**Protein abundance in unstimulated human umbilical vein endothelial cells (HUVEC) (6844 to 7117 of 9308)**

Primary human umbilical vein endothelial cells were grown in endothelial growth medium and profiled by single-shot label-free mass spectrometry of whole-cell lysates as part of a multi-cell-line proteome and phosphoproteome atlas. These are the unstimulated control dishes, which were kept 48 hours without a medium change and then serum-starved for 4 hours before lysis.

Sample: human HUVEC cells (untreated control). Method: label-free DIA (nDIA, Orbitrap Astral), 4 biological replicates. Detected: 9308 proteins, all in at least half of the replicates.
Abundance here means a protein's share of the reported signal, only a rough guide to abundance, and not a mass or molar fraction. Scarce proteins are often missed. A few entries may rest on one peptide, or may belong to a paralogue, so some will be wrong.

RASSF2 (Ras association domain-containing protein 2): 7.7 ppm; GARRE1 (Granule associated Rac and RHOG effector protein 1): 7.7 ppm; NAB2 (NGFI-A-binding protein 2): 7.7 ppm; NAV2 (Neuron navigator 2): 7.7 ppm; WDR89 (WD repeat-containing protein 89): 7.7 ppm; SLC8B1 (Mitochondrial sodium/calcium exchanger protein): 7.7 ppm; MBD4 (Methyl-CpG-binding domain protein 4): 7.7 ppm; KBTBD4 (Kelch repeat and BTB domain-containing protein 4): 7.7 ppm; DMXL2 (DmX-like protein 2): 7.7 ppm; RMDN2 (Regulator of microtubule dynamics protein 2): 7.7 ppm; HAUS3 (HAUS augmin-like complex subunit 3): 7.7 ppm; IGSF8 (Immunoglobulin superfamily member 8): 7.7 ppm; ARL6IP6 (ADP-ribosylation factor-like protein 6-interacting protein 6): 7.7 ppm; METTL9 (Protein-L-histidine N-pros-methyltransferase): 7.7 ppm; STK35 (Serine/threonine-protein kinase 35): 7.7 ppm; RIN3 (Ras and Rab interactor 3): 7.7 ppm; FPGS (Folylpolyglutamate synthase, mitochondrial): 7.6 ppm; SPDL1 (Protein Spindly): 7.6 ppm; B3GNT5 (Lactosylceramide 1,3-N-acetyl-beta-D-glucosaminyltransferase): 7.6 ppm; FAM76B (Protein FAM76B): 7.6 ppm; HMSD (Serpin-like protein HMSD): 7.6 ppm; TEX44 (Testis-expressed protein 44): 7.6 ppm; TNRC6A (Trinucleotide repeat-containing gene 6A protein): 7.6 ppm; FAM193A (Protein FAM193A): 7.6 ppm; DKK1 (Dickkopf-related protein 1): 7.6 ppm; TLL2 (Tolloid-like protein 2): 7.6 ppm; EFCAB14 (EF-hand calcium-binding domain-containing protein 14): 7.6 ppm; NTHL1 (Endonuclease III-like protein 1): 7.6 ppm; TMEM59 (Transmembrane protein 59): 7.6 ppm.
CCDC174 (Coiled-coil domain-containing protein 174): 7.6 ppm; TAF10 (Transcription initiation factor TFIID subunit 10): 7.6 ppm; PPP1R3D (Protein phosphatase 1 regulatory subunit 3D): 7.6 ppm; MED11 (Mediator of RNA polymerase II transcription subunit 11): 7.6 ppm; TADA1 (Transcriptional adapter 1): 7.6 ppm; NBEA (Neurobeachin): 7.6 ppm; MAPKBP1 (Mitogen-activated protein kinase-binding protein 1): 7.6 ppm; BAP1 (Ubiquitin carboxyl-terminal hydrolase BAP1): 7.6 ppm; INPP5B (Type II inositol 1,4,5-trisphosphate 5-phosphatase): 7.6 ppm; METTL2A (tRNA N(3)-cytidine methyltransferase METTL2A): 7.6 ppm; ZCRB1 (Zinc finger CCHC-type and RNA-binding motif-containing protein 1): 7.6 ppm; IFIH1 (Interferon-induced helicase C domain-containing protein 1): 7.6 ppm; SLC25A36 (Solute carrier family 25 member 36): 7.6 ppm; HPS3 (BLOC-2 complex member HPS3): 7.6 ppm; ADAM19 (Disintegrin and metalloproteinase domain-containing protein 19): 7.6 ppm; AKIP1 (A-kinase-interacting protein 1): 7.6 ppm; PDE5A (cGMP-specific 3',5'-cyclic phosphodiesterase): 7.5 ppm; KIF16B (Kinesin-like protein KIF16B): 7.5 ppm; TM7SF3 (Transmembrane 7 superfamily member 3): 7.5 ppm; LRRC42 (Leucine-rich repeat-containing protein 42): 7.5 ppm; PEX6 (Peroxisomal ATPase PEX6): 7.5 ppm; NEK1 (Serine/threonine-protein kinase Nek1): 7.5 ppm; MSL1 (Male-specific lethal 1 homolog): 7.5 ppm; FBXL8 (F-box/LRR-repeat protein 8): 7.5 ppm; RDH10 (Retinol dehydrogenase 10): 7.5 ppm; ACYP2 (Acylphosphatase-2): 7.5 ppm; TDRD3 (Tudor domain-containing protein 3): 7.5 ppm; DSN1 (Kinetochore-associated protein DSN1 homolog): 7.5 ppm; PGS1 (CDP-diacylglycerol--glycerol-3-phosphate 3-phosphatidyltransferase, mitochondrial): 7.5 ppm.
PABIR1 (PPP2R1A-PPP2R2A-interacting phosphatase regulator 1): 7.5 ppm; POTEF (POTE ankyrin domain family member F): 7.5 ppm; C6orf47 (Uncharacterized protein C6orf47): 7.5 ppm; BRWD1 (Bromodomain and WD repeat-containing protein 1): 7.5 ppm; POLD4 (DNA polymerase delta subunit 4): 7.5 ppm; SEPTIN1 (Septin-1): 7.5 ppm; ATG2A (Autophagy-related protein 2 homolog A): 7.5 ppm; TRNAU1AP (tRNA selenocysteine 1-associated protein 1): 7.5 ppm; ZMYM1 (Zinc finger MYM-type protein 1): 7.5 ppm; KATNB1 (Katanin p80 WD40 repeat-containing subunit B1): 7.5 ppm; NFXL1 (NF-X1-type zinc finger protein NFXL1): 7.5 ppm; CYTH1 (Cytohesin-1): 7.5 ppm; TMUB2 (Transmembrane and ubiquitin-like domain-containing protein 2): 7.5 ppm; PIK3CB (Phosphatidylinositol 4,5-bisphosphate 3-kinase catalytic subunit beta isoform): 7.5 ppm; PCDH7 (Protocadherin-7): 7.5 ppm; CDC42EP5 (Cdc42 effector protein 5): 7.4 ppm; RNASEH1 (Ribonuclease H1): 7.4 ppm; MRTFA (Myocardin-related transcription factor A): 7.4 ppm; CABIN1 (Calcineurin-binding protein cabin-1): 7.4 ppm; NCOA6 (Nuclear receptor coactivator 6): 7.4 ppm; MTMR3 (Phosphatidylinositol-3,5-bisphosphate 3-phosphatase MTMR3): 7.4 ppm; CCDC186 (Coiled-coil domain-containing protein 186): 7.4 ppm; PRC1 (Protein regulator of cytokinesis 1): 7.4 ppm; ORMDL2 (ORM1-like protein 2): 7.4 ppm; BMP4 (Bone morphogenetic protein 4): 7.4 ppm; SLC41A2 (Solute carrier family 41 member 2): 7.4 ppm; DOCK8 (Dedicator of cytokinesis protein 8): 7.4 ppm; IFNGR1 (Interferon gamma receptor 1): 7.4 ppm; ATXN1 (Ataxin-1): 7.4 ppm.
TMEM223 (Transmembrane protein 223): 7.4 ppm; TUBA8 (Tubulin alpha-8 chain): 7.4 ppm; KDELR3 (ER lumen protein-retaining receptor 3): 7.4 ppm; SNX11 (Sorting nexin-11): 7.4 ppm; CCDC32 (Coiled-coil domain-containing protein 32): 7.4 ppm; PRPF40B (Pre-mRNA-processing factor 40 homolog B): 7.4 ppm; TNFRSF6B (Tumor necrosis factor receptor superfamily member 6B): 7.4 ppm; RBM23 (Probable RNA-binding protein 23): 7.4 ppm; FGFR1OP2 (FGFR1 oncogene partner 2): 7.4 ppm; IRF6 (Interferon regulatory factor 6): 7.4 ppm; ZNF574 (Zinc finger protein 574): 7.4 ppm; PPP2R3A (Serine/threonine-protein phosphatase 2A regulatory subunit B'' subunit alpha): 7.4 ppm; CKS2 (Cyclin-dependent kinases regulatory subunit 2): 7.4 ppm; H2AC18 (Histone H2A type 2-A): 7.4 ppm; PBLD (Phenazine biosynthesis-like domain-containing protein): 7.4 ppm; BRPF1 (Peregrin): 7.4 ppm; ADAT3 (Probable inactive tRNA-specific adenosine deaminase-like protein 3): 7.4 ppm; KDM5B (Lysine-specific demethylase 5B): 7.4 ppm; LTBP4 (Latent-transforming growth factor beta-binding protein 4): 7.4 ppm; CRTC3 (CREB-regulated transcription coactivator 3): 7.4 ppm; SMPDL3A (Cyclic GMP-AMP phosphodiesterase SMPDL3A): 7.3 ppm; EPHA3 (Ephrin type-A receptor 3): 7.3 ppm; JCAD (Junctional cadherin 5-associated protein): 7.3 ppm; MYO19 (Unconventional myosin-XIX): 7.3 ppm; GSTM1 (Glutathione S-transferase Mu 1): 7.3 ppm; MCRS1 (Microspherule protein 1): 7.3 ppm; RRAGA (Ras-related GTP-binding protein A): 7.3 ppm; PIPSL (Putative PIP5K1A and PSMD4-like protein): 7.3 ppm; ADGRE5 (Adhesion G protein-coupled receptor E5): 7.3 ppm.
PCGF5 (Polycomb group RING finger protein 5): 7.3 ppm; PDF (Peptide deformylase, mitochondrial): 7.3 ppm; XYLB (Xylulose kinase): 7.3 ppm; SPPL2B (Signal peptide peptidase-like 2B): 7.3 ppm; FAM111A (Serine protease FAM111A): 7.3 ppm; RLIG1 (RNA ligase 1): 7.3 ppm; MON1B (Vacuolar fusion protein MON1 homolog B): 7.3 ppm; ZNF521 (Zinc finger protein 521): 7.3 ppm; NHLRC3 (NHL repeat-containing protein 3): 7.3 ppm; DPH2 (2-(3-amino-3-carboxypropyl)histidine synthase subunit 2): 7.3 ppm; OXLD1 (Oxidoreductase-like domain-containing protein 1): 7.3 ppm; KAT8 (Histone acetyltransferase KAT8): 7.3 ppm; TSR2 (Pre-rRNA-processing protein TSR2 homolog): 7.3 ppm; PABPC1L (Polyadenylate-binding protein 1-like): 7.3 ppm; FBXO42 (F-box only protein 42): 7.3 ppm; CUL9 (Cullin-9): 7.3 ppm; ENKD1 (Enkurin domain-containing protein 1): 7.3 ppm; WDTC1 (WD and tetratricopeptide repeats protein 1): 7.3 ppm; ARHGAP26 (Rho GTPase-activating protein 26): 7.3 ppm; LRRC32 (Transforming growth factor beta activator LRRC32): 7.3 ppm; STXBP4 (Syntaxin-binding protein 4): 7.3 ppm; TMEM69 (Transmembrane protein 69): 7.2 ppm; RELB (Transcription factor RelB): 7.2 ppm; TRIM71 (E3 ubiquitin-protein ligase TRIM71): 7.2 ppm; SPRY4 (Protein sprouty homolog 4): 7.2 ppm; ZNF524 (Zinc finger protein 524): 7.2 ppm; COL2A1 (Collagen alpha-1(II) chain): 7.2 ppm; RBMS3 (RNA-binding motif, single-stranded-interacting protein 3): 7.2 ppm; MAP1A (Microtubule-associated protein 1A): 7.2 ppm.
SNAP47 (Synaptosomal-associated protein 47): 7.2 ppm; SESN3 (Sestrin-3): 7.2 ppm; TSEN2 (tRNA-splicing endonuclease subunit Sen2): 7.2 ppm; FAM53C (Protein FAM53C): 7.2 ppm; SUPT20H (Transcription factor SPT20 homolog): 7.2 ppm; ZNF768 (Zinc finger protein 768): 7.2 ppm; MBOAT2 (Membrane-bound glycerophospholipid O-acyltransferase 2): 7.2 ppm; TNFAIP8 (Tumor necrosis factor alpha-induced protein 8): 7.2 ppm; KIAA0232 (Uncharacterized protein KIAA0232): 7.2 ppm; BTBD2 (BTB/POZ domain-containing protein 2): 7.2 ppm; USP22 (Ubiquitin carboxyl-terminal hydrolase 22): 7.2 ppm; NOMO1 (BOS complex subunit NOMO1): 7.2 ppm; DEGS1 (Sphingolipid delta(4)-desaturase DES1): 7.2 ppm; DPY19L3 (Protein C-mannosyl-transferase DPY19L3): 7.2 ppm; HERC3 (Probable E3 ubiquitin-protein ligase HERC3): 7.2 ppm; BCL3 (B-cell lymphoma 3 protein): 7.2 ppm; CEP350 (Centrosome-associated protein 350): 7.2 ppm; AIFM2 (Ferroptosis suppressor protein 1): 7.2 ppm; TOP3A (DNA topoisomerase 3-alpha): 7.2 ppm; MLXIP (MLX-interacting protein): 7.1 ppm; ALKBH8 (tRNA (carboxymethyluridine(34)-5-O)-methyltransferase ALKBH8): 7.1 ppm; MKLN1 (Muskelin): 7.1 ppm; PLEKHG5 (Pleckstrin homology domain-containing family G member 5): 7.1 ppm; CSGALNACT2 (Chondroitin sulfate N-acetylgalactosaminyltransferase 2): 7.1 ppm; CCNDBP1 (Cyclin-D1-binding protein 1): 7.1 ppm; UNKL (Putative E3 ubiquitin-protein ligase UNKL): 7.1 ppm; BMP2K (BMP-2-inducible protein kinase): 7.1 ppm; CNEP1R1 (Nuclear envelope phosphatase-regulatory subunit 1): 7.1 ppm; NR2F6 (Nuclear receptor subfamily 2 group F member 6): 7.1 ppm.
HDAC4 (Histone deacetylase 4): 7.1 ppm; DCAF5 (DDB1- and CUL4-associated factor 5): 7.1 ppm; DDX59 (Probable ATP-dependent RNA helicase DDX59): 7.1 ppm; TACC3 (Transforming acidic coiled-coil-containing protein 3): 7.1 ppm; DEDD (Death effector domain-containing protein): 7.1 ppm; RTTN (Rotatin): 7.1 ppm; NPRL3 (GATOR1 complex protein NPRL3): 7.1 ppm; ST6GALNAC4 (Alpha-N-acetyl-neuraminyl-2,3-beta-galactosyl-1,3-N-acetyl-galactosaminide alpha-2,6-sialyltransferase): 7.1 ppm; ST7L (Suppressor of tumorigenicity 7 protein-like): 7.1 ppm; PHETA1 (Sesquipedalian-1): 7 ppm; INPP4B (Inositol polyphosphate 4-phosphatase type II): 7 ppm; ZKSCAN8 (Zinc finger protein with KRAB and SCAN domains 8): 7 ppm; SMIM12 (Small integral membrane protein 12): 7 ppm; DNAJC14 (DnaJ homolog subfamily C member 14): 7 ppm; ACSS1 (Acetyl-coenzyme A synthetase 2-like, mitochondrial): 7 ppm; EPC2 (Enhancer of polycomb homolog 2): 7 ppm; NDOR1 (NADPH-dependent diflavin oxidoreductase 1): 7 ppm; ING2 (Inhibitor of growth protein 2): 7 ppm; APBA1 (Amyloid-beta A4 precursor protein-binding family A member 1): 7 ppm; CLCN5 (H(+)/Cl(-) exchange transporter 5): 7 ppm; GMEB1 (Glucocorticoid modulatory element-binding protein 1): 7 ppm; DSCC1 (Sister chromatid cohesion protein DCC1): 7 ppm; KIF14 (Kinesin-like protein KIF14): 7 ppm; LMF1 (Lipase maturation factor 1): 7 ppm; ZNF146 (Zinc finger protein OZF): 7 ppm; ANKRD13D (Ankyrin repeat domain-containing protein 13D): 7 ppm; RNF169 (E3 ubiquitin-protein ligase RNF169): 7 ppm; PAGE5 (P antigen family member 5): 7 ppm; WDR41 (WD repeat-containing protein 41): 7 ppm.
SNRPB (Small nuclear ribonucleoprotein-associated proteins B and B'): 7 ppm; IFT140 (Intraflagellar transport protein 140 homolog): 7 ppm; BICRA (BRD4-interacting chromatin-remodeling complex-associated protein): 7 ppm; COA4 (Cytochrome c oxidase assembly factor 4 homolog, mitochondrial): 7 ppm; ATF2 (Cyclic AMP-dependent transcription factor ATF-2): 7 ppm; PIP4P2 (Type 2 phosphatidylinositol 4,5-bisphosphate 4-phosphatase): 6.9 ppm; PRAMEF12 (PRAME family member 12): 6.9 ppm; NFATC1 (Nuclear factor of activated T-cells, cytoplasmic 1): 6.9 ppm; SOS2 (Son of sevenless homolog 2): 6.9 ppm; ATG14 (Beclin 1-associated autophagy-related key regulator): 6.9 ppm; LIN9 (Protein lin-9 homolog): 6.9 ppm; ADAMTS1 (A disintegrin and metalloproteinase with thrombospondin motifs 1): 6.9 ppm; KIAA0930 (Uncharacterized protein KIAA0930): 6.9 ppm; L3MBTL2 (Lethal(3)malignant brain tumor-like protein 2): 6.9 ppm; NFAT5 (Nuclear factor of activated T-cells 5): 6.9 ppm; PLPP2 (Phospholipid phosphatase 2): 6.9 ppm; TRPV4 (Transient receptor potential cation channel subfamily V member 4): 6.9 ppm; MGAT4A (Alpha-1,3-mannosyl-glycoprotein 4-beta-N-acetylglucosaminyltransferase A): 6.9 ppm; ARMCX6 (Protein ARMCX6): 6.9 ppm; GDF3 (Growth/differentiation factor 3): 6.8 ppm; MAST3 (Microtubule-associated serine/threonine-protein kinase 3): 6.8 ppm; NABP2 (SOSS complex subunit B1): 6.8 ppm; RPGR (X-linked retinitis pigmentosa GTPase regulator): 6.8 ppm; BRF1 (Transcription factor IIIB 90 kDa subunit): 6.8 ppm; PITPNC1 (Cytoplasmic phosphatidylinositol transfer protein 1): 6.8 ppm; LHFPL6 (LHFPL tetraspan subfamily member 6 protein): 6.8 ppm; CCDC102A (Coiled-coil domain-containing protein 102A): 6.8 ppm; KIF17 (Kinesin-like protein KIF17): 6.8 ppm; DGKE (Diacylglycerol kinase epsilon): 6.8 ppm.
SPINDOC (Spindlin interactor and repressor of chromatin-binding protein): 6.8 ppm; PRR12 (Proline-rich protein 12): 6.8 ppm; ATP13A2 (Polyamine-transporting ATPase 13A2): 6.8 ppm; SSH1 (Protein phosphatase Slingshot homolog 1): 6.8 ppm; MARS2 (Methionine--tRNA ligase, mitochondrial): 6.8 ppm; KIFC3 (Kinesin-like protein KIFC3): 6.8 ppm; FEM1C (Protein fem-1 homolog C): 6.8 ppm; PPFIA4 (Liprin-alpha-4): 6.8 ppm; RGS19 (Regulator of G-protein signaling 19): 6.8 ppm; NUDT12 (NAD-capped RNA hydrolase NUDT12): 6.8 ppm; FOXJ3 (Forkhead box protein J3): 6.8 ppm; STAP2 (Signal-transducing adaptor protein 2): 6.8 ppm; AAGAB (Alpha- and gamma-adaptin-binding protein p34): 6.8 ppm; CACTIN (Splicing factor Cactin): 6.8 ppm; IQSEC2 (IQ motif and SEC7 domain-containing protein 2): 6.8 ppm; ANGEL2 (Protein angel homolog 2): 6.8 ppm; FAM117B (Protein FAM117B): 6.8 ppm; POLA2 (DNA polymerase alpha subunit B): 6.8 ppm; DENND6A (Protein DENND6A): 6.8 ppm; PKNOX2 (Homeobox protein PKNOX2): 6.8 ppm; ZBED5 (Zinc finger BED domain-containing protein 5): 6.8 ppm; TASOR2 (Protein TASOR 2): 6.8 ppm; ING3 (Inhibitor of growth protein 3): 6.8 ppm; CENPS (Centromere protein S): 6.8 ppm; PTCD1 (Pentatricopeptide repeat-containing protein 1, mitochondrial): 6.8 ppm; MNT (Max-binding protein MNT): 6.7 ppm; ESRRA (Steroid hormone receptor ERR1): 6.7 ppm; CENATAC (Centrosomal AT-AC splicing factor): 6.7 ppm; IFT81 (Intraflagellar transport protein 81 homolog): 6.7 ppm.
DENND5B (DENN domain-containing protein 5B): 6.7 ppm; MED26 (Mediator of RNA polymerase II transcription subunit 26): 6.7 ppm; PGPEP1 (Pyroglutamyl-peptidase 1): 6.7 ppm; TMEM168 (Transmembrane protein 168): 6.7 ppm; CHCHD7 (Coiled-coil-helix-coiled-coil-helix domain-containing protein 7): 6.7 ppm; TATDN3 (Deoxyribonuclease TATDN3): 6.7 ppm; TMCC1 (Transmembrane and coiled-coil domains protein 1): 6.7 ppm; NFX1 (Transcriptional repressor NF-X1): 6.7 ppm; WDCP (WD repeat and coiled-coil-containing protein): 6.7 ppm; SCAMP4 (Secretory carrier-associated membrane protein 4): 6.7 ppm; ARL14EP (ARL14 effector protein): 6.7 ppm; HMG20B (SWI/SNF-related matrix-associated actin-dependent regulator of chromatin subfamily E member 1-related): 6.7 ppm; DGKQ (Diacylglycerol kinase theta): 6.7 ppm.